**Tr-type G domain-containing protein (A0A287GBB2), Hordeum vulgare**

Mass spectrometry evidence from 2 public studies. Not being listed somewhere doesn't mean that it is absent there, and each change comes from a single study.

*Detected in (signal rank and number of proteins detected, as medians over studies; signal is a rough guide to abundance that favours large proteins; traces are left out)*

- root tip — rank 820 of 3900 (1 study)
- shoot — rank 780 of 1800 (1 study)
- root — rank 890 of 1900 (1 study)

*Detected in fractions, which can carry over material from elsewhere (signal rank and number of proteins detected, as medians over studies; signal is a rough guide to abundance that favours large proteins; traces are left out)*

- root tip, chromosome-depleted fraction — rank 540 of 4200 (1 study)
- root tip, chromosomes — rank 930 of 3400 (1 study)